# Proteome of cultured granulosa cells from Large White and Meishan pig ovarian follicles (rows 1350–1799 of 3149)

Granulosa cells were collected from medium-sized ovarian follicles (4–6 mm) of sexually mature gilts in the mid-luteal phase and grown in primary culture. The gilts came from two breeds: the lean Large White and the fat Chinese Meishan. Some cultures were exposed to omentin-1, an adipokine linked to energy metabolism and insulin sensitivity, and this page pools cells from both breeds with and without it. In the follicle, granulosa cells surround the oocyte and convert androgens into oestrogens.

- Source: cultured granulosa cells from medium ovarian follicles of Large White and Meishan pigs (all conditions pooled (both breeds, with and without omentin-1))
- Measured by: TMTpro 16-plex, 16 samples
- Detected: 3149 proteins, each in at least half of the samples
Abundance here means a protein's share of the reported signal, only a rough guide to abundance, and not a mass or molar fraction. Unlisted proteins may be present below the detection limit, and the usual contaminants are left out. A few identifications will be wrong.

| gene | protein | abundance (%) |
| --- | --- | --- |
| MID1IP1 | Mid1-interacting protein 1 | 0.018 |
| FLT4 | Vascular endothelial growth factor receptor 3 | 0.018 |
| RPS14 | Ribosomal protein S14 | 0.018 |
| SUPT6H | Transcription elongation factor spt6 | 0.018 |
| SUN1 | Sad1 and UNC84 domain containing 1 | 0.018 |
| PPT1 | Palmitoyl-protein thioesterase 1 | 0.018 |
| PTPRM | protein-tyrosine-phosphatase | 0.018 |
| CDC42 | Cell division control protein 42 homolog | 0.018 |
| ARHGEF2 | Rho guanine nucleotide exchange factor 2 | 0.018 |
| MRPS7 | Small ribosomal subunit protein uS7m | 0.018 |
| RPS10 | Ribosomal protein S10 | 0.018 |
| B3GAT3 | Galactosylgalactosylxylosylprotein 3-beta-glucuronosyltransferase | 0.018 |
| LOC100158003 | Tubulin alpha chain | 0.018 |
| SMU1 | WD40 repeat-containing protein SMU1 | 0.018 |
| BAG6 | Large proline-rich protein BAG6 | 0.018 |
| RPL22 | Large ribosomal subunit protein eL22 | 0.018 |
| PRPS1 | ribose-phosphate diphosphokinase | 0.018 |
| PHF8 | Histone lysine demethylase PHF8 isoform X1 | 0.018 |
| SEC23IP | SEC23 interacting protein | 0.018 |
| APOR | Apolipoprotein R | 0.018 |
| AK5 | Adenylate kinase 5 | 0.018 |
| YARS2 | Tyrosine--tRNA ligase | 0.017 |
| DDX27 | RNA helicase | 0.017 |
| NME1 | Nucleoside diphosphate kinase | 0.017 |
| DNAJB11 | DnaJ homolog subfamily B member 11 | 0.017 |
| MAN1B1 | alpha-1,2-Mannosidase | 0.017 |
| CAPG | Capping actin protein, gelsolin like | 0.017 |
| ESD | S-formylglutathione hydrolase | 0.017 |
| FUS | FUS RNA binding protein | 0.017 |
| ACAD10 | Acyl-CoA dehydrogenase family member 10 | 0.017 |
| ANP32E | Acidic leucine-rich nuclear phosphoprotein 32 family member | 0.017 |
| LCP2 | Lymphocyte cytosolic protein 2 | 0.017 |
| AKT1 | RAC-alpha serine/threonine-protein kinase | 0.017 |
| GNAS | GNAS complex locus | 0.017 |
| HDGF | Heparin binding growth factor | 0.017 |
| VASP | Vasodilator-stimulated phosphoprotein | 0.017 |
| CHSY3 | Hexosyltransferase | 0.017 |
| MRPL39 | Mitochondrial ribosomal protein L39 | 0.017 |
| PSMB7 | Proteasome subunit beta type-7 | 0.017 |
| PWP2 | PWP2 small subunit processome component | 0.017 |
| UFSP2 | Ufm1-specific protease 2 | 0.017 |
| MBL1 | Mannose-binding protein A | 0.017 |
| HEXA | Beta-hexosaminidase | 0.017 |
| FAF2 | FAS-associated factor 2 | 0.017 |
| SUPT5H | Transcription elongation factor SPT5 | 0.017 |
| NDUFB8 | NADH dehydrogenase [ubiquinone] 1 beta subcomplex subunit 8, mitochondrial | 0.017 |
| MFGE8 | Lactadherin | 0.017 |
| STK26 | non-specific serine/threonine protein kinase | 0.017 |
| HIBADH | 3-hydroxyisobutyrate dehydrogenase, mitochondrial | 0.017 |
| GART | Trifunctional purine biosynthetic protein adenosine-3 | 0.017 |
| IFT122 | Intraflagellar transport protein 122 homolog | 0.017 |
| FEN1 | Flap endonuclease 1 | 0.017 |
| FANCI | FA complementation group I | 0.017 |
| CHPF | Hexosyltransferase | 0.017 |
| CAVIN2 | Caveolae associated protein 2 | 0.017 |
| ADNP | Activity dependent neuroprotector homeobox | 0.017 |
| PCM1 | Pericentriolar material 1 | 0.017 |
| MAN2B1 | Alpha-mannosidase | 0.017 |
| ANPEP | Aminopeptidase N | 0.017 |
| DNAJA3 | DnaJ heat shock protein family (Hsp40) member A3 | 0.017 |
| CPSF7 | Cleavage and polyadenylation specific factor 7 | 0.017 |
| ACTL6A | Actin like 6A | 0.017 |
| NUP85 | Nuclear pore complex protein Nup85 | 0.017 |
| CHD8 | Chromodomain-helicase-DNA-binding protein 8 | 0.017 |
| RASSF2 | Ras association domain family member 2 | 0.017 |
| DPT | Dermatopontin | 0.017 |
| LBR | Delta(14)-sterol reductase LBR | 0.017 |
| RECQL | ATP-dependent DNA helicase | 0.017 |
| ARMCX3 | Armadillo repeat containing X-linked 3 | 0.017 |
| PRC1 | Protein regulator of cytokinesis 1 | 0.017 |
| SMARCB1 | SWI/SNF-related matrix-associated actin-dependent regulator of chromatin subfamily B member 1 | 0.017 |
| CHD6 | DNA helicase | 0.017 |
| NARS1 | Asparagine--tRNA ligase, cytoplasmic | 0.017 |
| CEP192 | Centrosomal protein 192 | 0.016 |
| HDHD5 | Haloacid dehalogenase like hydrolase domain containing 5 | 0.016 |
| ATP5MK | ATP synthase membrane subunit K, mitochondrial | 0.016 |
| DDX51 | ATP-dependent RNA helicase | 0.016 |
| EMC3 | ER membrane protein complex subunit 3 | 0.016 |
| DPM1 | Dolichol-phosphate mannosyltransferase subunit 1 | 0.016 |
| FLNC | Filamin C | 0.016 |
| TMEM126A | Transmembrane protein 126A | 0.016 |
| CAPZA1 | F-actin-capping protein subunit alpha-1 | 0.016 |
| OGN | Mimecan | 0.016 |
| XRN2 | 5-3 exoribonuclease | 0.016 |
| BPNT2 | Golgi-resident adenosine 3',5'-bisphosphate 3'-phosphatase | 0.016 |
| ETF1 | Eukaryotic peptide chain release factor subunit 1 | 0.016 |
| C3 | Complement C3 | 0.016 |
| EPB41L3 | Erythrocyte membrane protein band 4.1 like 3 | 0.016 |
| NID1 | Nidogen 1 | 0.016 |
| HEXB | Beta-hexosaminidase subunit beta | 0.016 |
| ATOX1 | Copper transport protein ATOX1 | 0.016 |
| ERCC4 | ERCC excision repair 4, endonuclease catalytic subunit | 0.016 |
| NFU1 | NFU1 iron-sulfur cluster scaffold homolog, mitochondrial | 0.016 |
| COX4I2 | Cytochrome c oxidase subunit 4 | 0.016 |
| ACTR3 | Actin-related protein 3 | 0.016 |
| AKR1B1 | Aldo-keto reductase family 1 member B1 | 0.016 |
| PPM1G | Protein phosphatase 1G | 0.016 |
| KRT8 | Keratin, type II cytoskeletal 8 | 0.016 |
| NT5E | 5-nucleotidase | 0.016 |
| PPP2R5D | Serine/threonine-protein phosphatase 2A 56 kDa regulatory subunit | 0.016 |
| PEX5 | Peroxisomal targeting signal 1 receptor | 0.016 |
| LARS2 | leucine--tRNA ligase | 0.016 |
| ATP5F1D | ATP synthase F1 subunit delta | 0.016 |
| INTS11 | Integrator complex subunit 11 | 0.016 |
| BCLAF1 | BCL2 associated transcription factor 1 | 0.016 |
| TXNDC5 | Thioredoxin domain containing 5 | 0.016 |
| USE1 | Vesicle transport protein USE1 | 0.016 |
| EEF1A2 | Elongation factor 1-alpha | 0.016 |
| CARD10 | Caspase recruitment domain family member 10 | 0.016 |
| COPS2 | COP9 signalosome complex subunit 2 | 0.016 |
| SMARCE1 | SWI/SNF related, matrix associated, actin dependent regulator of chromatin, subfamily e, member 1 | 0.016 |
| NDUFA2 | NADH dehydrogenase [ubiquinone] 1 alpha subcomplex subunit 2 | 0.016 |
| TUBB6 | Tubulin beta chain | 0.016 |
| NUCKS1 | Nuclear casein kinase and cyclin dependent kinase substrate 1 | 0.016 |
| HTATSF1 | HIV-1 Tat specific factor 1 | 0.016 |
| POLR2L | DNA-directed RNA polymerases I, II, and III subunit RPABC5 | 0.016 |
| SRPRA | SRP receptor subunit alpha | 0.016 |
| LONP2 | Lon protease homolog 2, peroxisomal | 0.016 |
| ASS1 | Argininosuccinate synthase | 0.016 |
| TES | Testin | 0.016 |
| ARPC1B | Actin-related protein 2/3 complex subunit | 0.016 |
| MGAT1 | Alpha-1,3-mannosyl-glycoprotein 2-beta-N-acetylglucosaminyltransferase | 0.016 |
| PLGRKT | Plasminogen receptor with a C-terminal lysine | 0.015 |
| AXL | receptor protein-tyrosine kinase | 0.015 |
| LCP1 | Lymphocyte cytosolic protein 1 | 0.015 |
| HMGCL | hydroxymethylglutaryl-CoA lyase | 0.015 |
| TMEM263 | Transmembrane protein 263 | 0.015 |
| API5 | Apoptosis inhibitor 5 | 0.015 |
| NPTN | Neuroplastin | 0.015 |
| TBL2 | Transducin beta like 2 | 0.015 |
| FOXK1 | Forkhead box K1 | 0.015 |
| RALGAPA1 | Ral GTPase activating protein catalytic subunit alpha 1 | 0.015 |
| SOD2 | Superoxide dismutase [Mn], mitochondrial | 0.015 |
| RIPK1 | Receptor interacting serine/threonine kinase 1 | 0.015 |
| DYNC1I2 | Cytoplasmic dynein 1 intermediate chain 2 | 0.015 |
| SDF4 | 45 kDa calcium-binding protein | 0.015 |
| TIMP2 | Metalloproteinase inhibitor 2 | 0.015 |
| LOC110261637 | Serpin domain-containing protein | 0.015 |
| TRA2A | Transformer 2 alpha homolog | 0.015 |
| NME3 | Nucleoside diphosphate kinase | 0.015 |
| CYP51A1 | Lanosterol 14-alpha demethylase | 0.015 |
| EDC4 | Enhancer of mRNA-decapping protein 4 | 0.015 |
| RING1 | E3 ubiquitin-protein ligase RING1 | 0.015 |
| ALDOB | Fructose-bisphosphate aldolase | 0.015 |
| ACOT13 | Acyl-CoA thioesterase 13 | 0.015 |
| VRK1 | non-specific serine/threonine protein kinase | 0.015 |
| MESD | LRP chaperone MESD | 0.015 |
| RBM17 | Splicing factor 45 | 0.015 |
| OIT3 | Oncoprotein induced transcript 3 | 0.015 |
| NT5DC2 | 5-nucleotidase domain containing 2 | 0.015 |
| EMC2 | ER membrane protein complex subunit 2 | 0.015 |
| SORL1 | Sortilin-related receptor | 0.015 |
| PXK | PX domain containing serine/threonine kinase like | 0.015 |
| MAPK1 | Mitogen-activated protein kinase | 0.015 |
| CYRIB | CYFIP related Rac1 interactor B | 0.015 |
| LIMK2 | LIM domain kinase 2 | 0.015 |
| SPR | Sepiapterin reductase | 0.015 |
| TUBG2 | Tubulin gamma chain | 0.015 |
| CD151 | Tetraspanin | 0.015 |
| NUCB2 | EF-hand domain-containing protein | 0.015 |
| KIF2A | Kinesin-like protein | 0.015 |
| AKR1C1 | Aldo-keto reductase family 1 member C1 | 0.015 |
| PLXNA1 | Plexin A1 | 0.015 |
| STAG1 | Cohesin subunit SA | 0.015 |
| ARMC6 | Armadillo repeat containing 6 | 0.015 |
| NIPSNAP1 | Nipsnap homolog 1 | 0.015 |
| BPNT1 | 3(2),5-bisphosphate nucleotidase 1 | 0.015 |
| IPO9 | Importin 9 | 0.015 |
| NCAPG | Non-SMC condensin I complex subunit G | 0.015 |
| PPP1R9B | Protein phosphatase 1 regulatory subunit 9B | 0.015 |
| DRG1 | Developmentally-regulated GTP-binding protein 1 | 0.015 |
| YWHAH | Tyrosine 3-monooxygenase/tryptophan 5-monooxygenase activation protein eta | 0.015 |
| GALK1 | Galactokinase | 0.015 |
| ISOC2 | Isochorismatase domain-containing protein 2 | 0.015 |
| RFC3 | Replication factor C subunit 3 | 0.015 |
| TOR1B | Torsin | 0.015 |
| TSPAN6 | Tetraspanin | 0.015 |
| ILKAP | protein-serine/threonine phosphatase | 0.015 |
| PBK | Lymphokine-activated killer T-cell-originated protein kinase isoform X1 | 0.014 |
| DNAJC13 | DnaJ heat shock protein family (Hsp40) member C13 | 0.014 |
| MED24 | Mediator of RNA polymerase II transcription subunit 24 | 0.014 |
| PEPD | Peptidase D | 0.014 |
| COG4 | Conserved oligomeric Golgi complex subunit 4 | 0.014 |
| PDCL3 | Phosducin-like protein 3 | 0.014 |
| HMOX2 | heme oxygenase (biliverdin-producing) | 0.014 |
| MAP1S | Microtubule associated protein 1S | 0.014 |
| DNMT3A | DNA (cytosine-5-)-methyltransferase | 0.014 |
| WDR70 | WD repeat-containing protein 70 | 0.014 |
| PGAP1 | GPI inositol-deacylase | 0.014 |
| COL5A2 | Collagen alpha-2(V) chain | 0.014 |
| SURF1 | SURF1-like protein | 0.014 |
| RO60 | Ro60, Y RNA binding protein | 0.014 |
| MGST3 | Microsomal glutathione S-transferase 3 | 0.014 |
| NQO1 | NAD(P)H dehydrogenase [quinone] 1 | 0.014 |
| EGLN1 | hypoxia-inducible factor-proline dioxygenase | 0.014 |
| TMEM109 | Transmembrane protein 109 | 0.014 |
| CDH19 | Cadherin 19 | 0.014 |
| IL6ST | Interleukin 6 cytokine family signal transducer | 0.014 |
| COX7A2L | Cytochrome c oxidase subunit 7A2 like | 0.014 |
| WDR18 | WD repeat-containing protein 18 | 0.014 |
| SLC39A14 | Metal cation symporter ZIP14 | 0.014 |
| TMEM120A | Ion channel TACAN | 0.014 |
| MATN3 | Matrilin 3 | 0.014 |
| ROBO4 | Roundabout guidance receptor 4 | 0.014 |
| MYO6 | Unconventional myosin-VI | 0.014 |
| RBM10 | RNA binding motif protein 10 | 0.014 |
| GPX3 | glutathione peroxidase | 0.014 |
| FAM136A | Protein FAM136A | 0.014 |
| KDM3B | Lysine-specific demethylase | 0.014 |
| SNX12 | Sorting nexin 12 | 0.014 |
| SERHL2 | Serine hydrolase like 2 | 0.014 |
| PRDX3 | Thioredoxin-dependent peroxide reductase, mitochondrial | 0.014 |
| GNL3 | Guanine nucleotide-binding protein-like 3 | 0.014 |
| POLR1D | DNA-directed RNA polymerases I and III subunit RPAC2 | 0.014 |
| THBS2 | Thrombospondin 2 | 0.014 |
| HGFAC | HGF activator | 0.014 |
| DCN | Decorin | 0.014 |
| EML2 | EMAP like 2 | 0.014 |
| GPSM1 | G protein signaling modulator 1 | 0.014 |
| PBDC1 | Polysaccharide biosynthesis domain containing 1 | 0.014 |
| SF3B6 | Splicing factor 3B subunit 6 | 0.014 |
| NUP58 | Nucleoporin 58 | 0.014 |
| ODR4 | Protein odr-4 homolog | 0.014 |
| MAPK9 | Stress-activated protein kinase JNK | 0.014 |
| MAPK14 | Mitogen-activated protein kinase 14 | 0.013 |
| INTS13 | Integrator complex subunit 13 | 0.013 |
| TMTC4 | dolichyl-phosphate-mannose--protein mannosyltransferase | 0.013 |
| CKAP5 | Cytoskeleton associated protein 5 | 0.013 |
| PELO | Protein pelota homolog | 0.013 |
| BOLA2B | BolA-like protein 2 | 0.013 |
| HPF1 | Histone PARylation factor 1 | 0.013 |
| MT-ATP6 | ATP synthase F(0) complex subunit a | 0.013 |
| DAZAP1 | DAZ associated protein 1 | 0.013 |
| A0A5G2R7F0 | Glutathione S-transferase | 0.013 |
| COX15 | Cytochrome c oxidase assembly homolog COX15 | 0.013 |
| PRKRA | Protein activator of interferon induced protein kinase EIF2AK2 | 0.013 |
| KCTD12 | Potassium channel tetramerization domain containing 12 | 0.013 |
| MTIF2 | Mitochondrial translational initiation factor 2 | 0.013 |
| OXSR1 | Serine/threonine-protein kinase OSR1 | 0.013 |
| PABPC4 | Polyadenylate-binding protein | 0.013 |
| DOCK7 | Dedicator of cytokinesis 7 | 0.013 |
| BAG5 | BAG family molecular chaperone regulator 5 | 0.013 |
| TPP1 | Tripeptidyl-peptidase 1 | 0.013 |
| MRPS9 | 28S ribosomal protein S9, mitochondrial | 0.013 |
| CARHSP1 | Calcium regulated heat stable protein 1 | 0.013 |
| IST1 | IST1 homolog | 0.013 |
| PRKACA/PRKACB | cAMP-dependent protein kinase catalytic subunit alpha | 0.013 |
| CHD2 | DNA helicase | 0.013 |
| MTA1 | Metastasis associated 1 | 0.013 |
| PSMD14 | Proteasome 26S subunit, non-ATPase 14 | 0.013 |
| ABHD14B | Putative protein-lysine deacylase ABHD14B | 0.013 |
| ZNF207 | Zinc finger protein 207 | 0.013 |
| MRPS27 | Mitochondrial ribosomal protein S27 | 0.013 |
| UBE2H | E2 ubiquitin-conjugating enzyme | 0.013 |
| SMPD2 | sphingomyelin phosphodiesterase | 0.013 |
| PRKDC | DNA-dependent protein kinase catalytic subunit | 0.013 |
| STX18 | Syntaxin-18 | 0.013 |
| RPS12 | Small ribosomal subunit protein eS12 | 0.013 |
| BRD4 | Bromodomain containing 4 | 0.013 |
| QDPR | Dihydropteridine reductase | 0.013 |
| PCYT2 | ethanolamine-phosphate cytidylyltransferase | 0.013 |
| PNP | Purine nucleoside phosphorylase | 0.013 |
| RANBP1 | RAN binding protein 1 | 0.013 |
| EHMT1 | Euchromatic histone lysine methyltransferase 1 | 0.013 |
| SYNE3 | Spectrin repeat containing nuclear envelope family member 3 | 0.013 |
| FDFT1 | Squalene synthase | 0.013 |
| TNPO3 | Transportin 3 | 0.013 |
| CLINT1 | Clathrin interactor 1 | 0.013 |
| ARL3 | ADP-ribosylation factor-like protein 3 | 0.013 |
| RPL15 | Large ribosomal subunit protein eL15 | 0.013 |
| SLIRP | SRA stem-loop interacting RNA binding protein | 0.013 |
| RPL18 | Large ribosomal subunit protein eL18 | 0.013 |
| SMARCA1 | SWI/SNF related, matrix associated, actin dependent regulator of chromatin, subfamily a, member 1 | 0.013 |
| INTS10 | Integrator complex subunit 10 | 0.013 |
| PSMA3 | Proteasome subunit alpha type | 0.013 |
| AGPAT5 | 1-acylglycerol-3-phosphate O-acyltransferase 5 | 0.013 |
| CSTF3 | Cleavage stimulation factor subunit 3 | 0.013 |
| THNSL1 | Threonine synthase-like 1 | 0.013 |
| ATRN | Attractin | 0.013 |
| SNX6 | Sorting nexin | 0.013 |
| CDK7 | Cyclin-dependent kinase 7 | 0.013 |
| PWWP3B | PWWP domain containing 3B | 0.013 |
| EIF3H | Eukaryotic translation initiation factor 3 subunit H | 0.013 |
| RAB5A | Ras-related protein Rab-5A | 0.013 |
| PPP2R2A | Serine/threonine-protein phosphatase 2A 55 kDa regulatory subunit B alpha isoform | 0.013 |
| TLN2 | Talin 2 | 0.013 |
| DNAJB12 | DnaJ heat shock protein family (Hsp40) member B12 | 0.013 |
| MRPL16 | Large ribosomal subunit protein uL16m | 0.013 |
| RAB11FIP5 | Rab11 family-interacting protein 5 | 0.013 |
| CD47 | Leukocyte surface antigen CD47 | 0.013 |
| MRPS5 | Small ribosomal subunit protein uS5m | 0.013 |
| ABR | Active breakpoint cluster region-related protein | 0.013 |
| CTSL | Procathepsin L | 0.013 |
| TNPO2 | Transportin 2 | 0.013 |
| ANO6 | Anoctamin | 0.013 |
| DCTN1 | Dynactin subunit 1 | 0.013 |
| ADPGK | ADP dependent glucokinase | 0.013 |
| SLC12A4 | K-Cl cotransporter | 0.013 |
| ERGIC3 | Endoplasmic reticulum-Golgi intermediate compartment protein | 0.013 |
| AKAP9 | A-kinase anchoring protein 9 | 0.013 |
| TLCD4 | TLC domain containing 4 | 0.013 |
| HMOX1 | Heme oxygenase 1 | 0.013 |
| MARS1 | Methionine--tRNA ligase, cytoplasmic | 0.013 |
| NACC1 | Nucleus accumbens associated 1 | 0.013 |
| PHPT1 | 14 kDa phosphohistidine phosphatase | 0.013 |
| TRMT112 | Multifunctional methyltransferase subunit TRM112-like protein | 0.013 |
| GNAQ | Guanine nucleotide-binding protein G(q) subunit alpha | 0.013 |
| LGALS3 | Galectin | 0.013 |
| M6PR | Cation-dependent mannose-6-phosphate receptor isoform 1 | 0.012 |
| ALG12 | Mannosyltransferase | 0.012 |
| MAP2K2 | Dual specificity mitogen-activated protein kinase kinase 2 | 0.012 |
| DCTN2 | Dynactin subunit 2 | 0.012 |
| BCL2L13 | BCL2 like 13 | 0.012 |
| UBXN4 | UBX domain-containing protein 4 | 0.012 |
| HGD | Homogentisate 1,2-dioxygenase | 0.012 |
| BUD31 | Protein BUD31 homolog | 0.012 |
| TRIM33 | RING-type E3 ubiquitin transferase | 0.012 |
| MACROH2A2 | Core histone macro-H2A | 0.012 |
| ADGRA3 | Adhesion G protein-coupled receptor A3 | 0.012 |
| IGFBP1 | Insulin-like growth factor-binding protein 1 | 0.012 |
| HSPH1 | Heat shock protein 105 kDa | 0.012 |
| RIF1 | Replication timing regulatory factor 1 | 0.012 |
| MRPL44 | Large ribosomal subunit protein mL44 | 0.012 |
| PFN2 | Profilin | 0.012 |
| SNRPE | Small nuclear ribonucleoprotein E | 0.012 |
| CRKL | CRK like proto-onco, adaptor protein | 0.012 |
| UNC45A | Unc-45 myosin chaperone A | 0.012 |
| PGM2 | Phosphoglucomutase 2 | 0.012 |
| MRPL1 | Large ribosomal subunit protein uL1m | 0.012 |
| CROT | Carnitine O-octanoyltransferase | 0.012 |
| OSBP | Oxysterol-binding protein | 0.012 |
| SPON1 | Spondin-1 | 0.012 |
| GABPA | GA binding protein transcription factor subunit alpha | 0.012 |
| EIF4A2 | ATP-dependent RNA helicase | 0.012 |
| LIG1 | DNA ligase | 0.012 |
| SENP3 | SUMO specific peptidase 3 | 0.012 |
| SMARCD1 | SWI/SNF related, matrix associated, actin dependent regulator of chromatin, subfamily d, member 1 | 0.012 |
| LOC100621820 | Peptidase S1 domain-containing protein | 0.012 |
| DMAC2L | Distal membrane arm assembly complex 2 like | 0.012 |
| METTL16 | U6 small nuclear RNA (adenine-(43)-N(6))-methyltransferase | 0.012 |
| GTF3C5 | Ral transcription factor IIIC subunit 5 | 0.012 |
| ESF1 | ESF1 nucleolar pre-rRNA processing protein homolog | 0.012 |
| USP47 | Ubiquitin carboxyl-terminal hydrolase 47 | 0.012 |
| ACTR1A | Alpha-centractin | 0.012 |
| SERPINE1 | Plasminogen activator inhibitor 1 | 0.012 |
| SIL1 | Nucleotide exchange factor SIL1 | 0.012 |
| RBM26 | RNA binding motif protein 26 | 0.012 |
| ZNF512 | Zinc finger protein 512 | 0.012 |
| GOLM2 | Protein GOLM2 | 0.012 |
| PDLIM1 | PDZ and LIM domain 1 | 0.012 |
| CUL3 | Cullin 3 | 0.012 |
| DHX37 | RNA helicase | 0.012 |
| SCAMP4 | Secretory carrier-associated membrane protein | 0.012 |
| ENPP6 | Glycerophosphocholine cholinephosphodiesterase ENPP6 | 0.012 |
| UBE3C | HECT-type E3 ubiquitin transferase | 0.012 |
| TAPBP | Tapasin | 0.012 |
| CSTF2 | Cleavage stimulation factor subunit 2 | 0.012 |
| FTSJ3 | pre-rRNA processing protein FTSJ3 | 0.012 |
| EIF3J | Eukaryotic translation initiation factor 3 subunit J | 0.012 |
| DDAH1 | dimethylargininase | 0.012 |
| NCOA2 | Nuclear receptor coactivator | 0.012 |
| RPL8 | Large ribosomal subunit protein uL2 | 0.012 |
| UBR4 | Ubiquitin protein ligase E3 component n-recognin 4 | 0.012 |
| CYFIP1 | Cytoplasmic FMR1 interacting protein 1 | 0.012 |
| WDR75 | WD repeat domain 75 | 0.012 |
| EP400 | E1A binding protein p400 | 0.012 |
| PKP1 | Plakophilin 1 | 0.012 |
| CNN2 | Calponin-2 | 0.012 |
| KDM5A | [histone H3]-trimethyl-L-lysine(4) demethylase | 0.012 |
| CTNND1 | Catenin delta 1 | 0.012 |
| PCID2 | PCI domain-containing protein 2 | 0.012 |
| RPL21 | Large ribosomal subunit protein eL21 | 0.012 |
| A0A5G2R965 | Uncharacterized protein | 0.012 |
| S100A6 | Protein S100-A6 | 0.012 |
| TIMM10 | Mitochondrial import inner membrane translocase subunit | 0.012 |
| SIN3A | Paired amphipathic helix protein Sin3a | 0.012 |
| TIMM23B | Mitochondrial import inner membrane translocase subunit TIM23 | 0.012 |
| FAM20C | Extracellular serine/threonine protein kinase FAM20C isoform X1 | 0.012 |
| NBN | Nibrin | 0.012 |
| PTPRK | protein-tyrosine-phosphatase | 0.012 |
| TMEM231 | Transmembrane protein 231 | 0.012 |
| GPC6 | Glypican-6 | 0.012 |
| COX6C | Cytochrome c oxidase subunit 6C | 0.012 |
| RRAS2 | Ras-related protein R-Ras2 | 0.012 |
| GOLGA2 | Golgin subfamily A conserved domain-containing protein | 0.012 |
| TRMT10C | tRNA methyltransferase 10 homolog C | 0.012 |
| MT-ATP8 | ATP synthase F(0) complex subunit 8 | 0.012 |
| RAB1B | Ras-related protein Rab-1B | 0.012 |
| ECSIT | Evolutionarily conserved signaling intermediate in Toll pathway, mitochondrial | 0.012 |
| URB1 | URB1 ribosome biosis homolog | 0.012 |
| ORC5 | Origin recognition complex subunit 5 | 0.012 |
| POFUT2 | GDP-fucose protein O-fucosyltransferase 2 | 0.011 |
| CPOX | coproporphyrinogen oxidase | 0.011 |
| KIAA0319L | KIAA0319 like | 0.011 |
| UQCRQ | Cytochrome b-c1 complex subunit 8 | 0.011 |
| PYCR1 | Pyrroline-5-carboxylate reductase | 0.011 |
| VTI1B | Vesicle transport through interaction with t-SNAREs 1B | 0.011 |
| NIFK | Nucleolar protein interacting with the FHA domain of MKI67 | 0.011 |
| FLII | FLII actin remodeling protein | 0.011 |
| ALDH16A1 | Aldehyde dehydrogenase 16 family member A1 | 0.011 |
| CDC42BPB | non-specific serine/threonine protein kinase | 0.011 |
| NHERF1 | Na(+)/H(+) exchange regulatory cofactor NHE-RF | 0.011 |
| MME | Neprilysin | 0.011 |
| ENPP1 | Ectonucleotide pyrophosphatase/phosphodiesterase 1 | 0.011 |
| FAAH | Fatty-acid amide hydrolase 1 | 0.011 |
| KLC4 | Kinesin light chain | 0.011 |
| PLTP | Phospholipid transfer protein | 0.011 |
| ZMYM3 | Zinc finger MYM-type containing 3 | 0.011 |
| RPL32 | Large ribosomal subunit protein eL32 | 0.011 |
| PABPN1 | Poly(A)-binding protein nuclear 1 | 0.011 |
| GNL2 | Nucleolar GTP-binding protein 2 | 0.011 |
| ATAD1 | Outer mitochondrial transmembrane helix translocase | 0.011 |
| UBE2J1 | E2 ubiquitin-conjugating enzyme | 0.011 |
| KAT8 | Histone acetyltransferase | 0.011 |
| SOD3 | Superoxide dismutase | 0.011 |
| PARP2 | Poly(ADP-ribose) polymerase 2 | 0.011 |
| EIF4H | Eukaryotic translation initiation factor 4H | 0.011 |
| CDCA7L | Cell division cycle associated 7 like | 0.011 |
| THUMPD1 | THUMP domain containing 1 | 0.011 |
| PEF1 | Peflin | 0.011 |
| MRPL22 | Large ribosomal subunit protein uL22m | 0.011 |
| UBR5 | Ubiquitin protein ligase E3 component n-recognin 5 | 0.011 |
| ATP5MJ | 6.8 kDa mitochondrial proteolipid | 0.011 |
| NKIRAS2 | NF-kappa-B inhibitor-interacting Ras-like protein 2 | 0.011 |
| RPS23 | Small ribosomal subunit protein uS12 | 0.011 |
| HSD17B8 | Hydroxysteroid 17-beta dehydrogenase 8 | 0.011 |
| GTF3C4 | Ral transcription factor IIIC subunit 4 | 0.011 |
| TECR | Trans-2,3-enoyl-CoA reductase | 0.011 |
| PGLS | 6-phosphogluconolactonase | 0.011 |
| EEF1D | Elongation factor 1-delta | 0.011 |
| OAF | Out at first protein homolog | 0.011 |
| TMEM165 | GDT1 family protein | 0.011 |
| TFB1M | rRNA adenine N(6)-methyltransferase | 0.011 |
| PUM3 | Pumilio RNA binding family member 3 | 0.011 |
| OXA1L | Mitochondrial inner membrane protein OXA1L | 0.011 |
| MYADM | Myeloid associated differentiation marker | 0.011 |
| QSOX1 | Sulfhydryl oxidase | 0.011 |
| BCAS2 | Pre-mRNA-splicing factor SPF27 | 0.011 |
| DAPP1 | Dual adapter for phosphotyrosine and 3-phosphotyrosine and 3-phosphoinositide isoform 1 | 0.011 |
| MRPL47 | Large ribosomal subunit protein uL29m | 0.011 |
| NELFB | Negative elongation factor complex member B | 0.011 |
| FSHR | Follicle-stimulating hormone receptor | 0.011 |
| TMX3 | Protein disulfide-isomerase TMX3 isoform 1 | 0.011 |
| ABCF1 | ATP-binding cassette sub-family F member 1 | 0.011 |
| ITGB5 | Integrin beta | 0.011 |
| COQ9 | Ubiquinone biosynthesis protein | 0.011 |
| SAFB | Scaffold attachment factor B | 0.011 |
| FABP5 | Fatty acid-binding protein 5 | 0.011 |
| LOC100519675 | Large ribosomal subunit protein eL33 | 0.011 |
| VPS11 | Vacuolar protein sorting-associated protein 11 homolog | 0.011 |